M (Membrane protein) in Severe acute respiratory syndrome coronavirus 2

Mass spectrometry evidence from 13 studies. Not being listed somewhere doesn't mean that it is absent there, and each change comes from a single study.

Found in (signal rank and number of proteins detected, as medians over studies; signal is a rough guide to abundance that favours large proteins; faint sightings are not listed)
nasal epithelium ALI culture (Homo sapiens with Severe acute respiratory syndrome coronavirus 2) — no. 100 of 4300 (1 study)
Calu-3 cells (Homo sapiens with Severe acute respiratory syndrome coronavirus 2) — no. 570 of 7400 (3 studies, 250 to 4300)
Vero E6 cells (Chlorocebus sabaeus with Severe acute respiratory syndrome coronavirus 2) — no. 560 of 5300 (4 studies, 61 to 1200)
A549-ACE2 cells (Homo sapiens with Severe acute respiratory syndrome coronavirus 2) — no. 880 of 5700 (3 studies, 110 to 1600)
Caco-2 cells (Homo sapiens with Severe acute respiratory syndrome coronavirus 2) — no. 2000 of 6100 (2 studies, 1300 to 2600)
SK-N-SH cells (Homo sapiens with Severe acute respiratory syndrome coronavirus 2) — no. 1900 of 4600 (1 study)
HK-2 cells (Homo sapiens with Severe acute respiratory syndrome coronavirus 2) — no. 1900 of 4300 (1 study)
A549 cells (Homo sapiens with Severe acute respiratory syndrome coronavirus 2) — no. 2200 of 6000 (2 studies, 2000 to 2400)
293T cells (Homo sapiens with Severe acute respiratory syndrome coronavirus 2) — no. 2700 of 7600 (1 study)
Huh7 cells (Homo sapiens with Severe acute respiratory syndrome coronavirus 2) — no. 2500 of 5900 (2 studies, 1600 to 3500)
alveolar type 2 epithelial cells (Homo sapiens with Severe acute respiratory syndrome coronavirus 2) — no. 3200 of 6000 (1 study)
AC16 cells (Homo sapiens with Severe acute respiratory syndrome coronavirus 2) — no. 2900 of 4400 (1 study)

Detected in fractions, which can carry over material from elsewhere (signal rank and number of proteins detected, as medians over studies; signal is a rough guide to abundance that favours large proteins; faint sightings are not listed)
virions (Severe acute respiratory syndrome coronavirus 2 with Chlorocebus sabaeus) — no. 21 of 3100 (1 study)

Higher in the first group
SARS-CoV-2 infection (24 h) vs mock — human 293T cells — 5.3-fold (n=3)
SARS-CoV-2 infection (6 h) vs mock — human A549-ACE2 cells — quantified only in SARS-CoV-2 6 h (n=4)
SARS-CoV-2 infection (24 h) vs mock — human A549-ACE2 cells — quantified only in SARS-CoV-2 24 h (n=4)
SARS-CoV-2 infection (24 h) vs uninfected — human A549-ACE2 cells — 56-fold (n=2)
wild-type SARS-CoV-2 infection (48 h) vs uninfected — human stem cell-derived lung alveolar type II epithelial cells — 140-fold (n=3)
SARS-CoV-2 infection (24 h) vs mock — human Caco-2 cells — 2.6-fold (n=3)
SARS-CoV-2 infection (24 h) vs mock — human Calu-3 cells — 15-fold (n=3)
SARS-CoV-2 infection (24 h) vs mock — human Huh7 cells — 2.9-fold (n=3)
SARS-CoV-2 infection (72 h) vs mock infection — primary human nasal epithelial cells differentiated at air-liquid interface — 24-fold (n=6)
SARS-CoV-2 infection (24 h) vs mock — Vero E6 African green monkey kidney cells — 60-fold (n=3)

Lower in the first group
DZNep vs vehicle, SARS-CoV-2 infected — human A549-ACE2 cells — 1.7-fold (n=4)
nsp15 H235A EndoU mutant vs wild-type SARS-CoV-2 (72 h) — human stem cell-derived lung alveolar type II epithelial cells — 2.1-fold (n=3)
nsp15 K290A EndoU mutant vs wild-type SARS-CoV-2 (72 h) — human stem cell-derived lung alveolar type II epithelial cells — 2.5-fold (n=3)
50 nM plitidepsin vs untreated, SARS-CoV-2 infected cells — Vero E6 cells — 13-fold (n=3)

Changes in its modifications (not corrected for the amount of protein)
K162 ubiquitination (GlyGly-Lys) (P0DTC5): SARS-CoV-2 infection (24 h) vs mock — human A549-ACE2 cells — quantified only in SARS-CoV-2 24 h (n=4)
K180 ubiquitination (GlyGly-Lys) (P0DTC5): SARS-CoV-2 infection (24 h) vs mock — human A549-ACE2 cells — quantified only in SARS-CoV-2 24 h (n=4)
K205 ubiquitination (GlyGly-Lys) (P0DTC5): SARS-CoV-2 infection (24 h) vs mock — human A549-ACE2 cells — quantified only in SARS-CoV-2 24 h (n=4)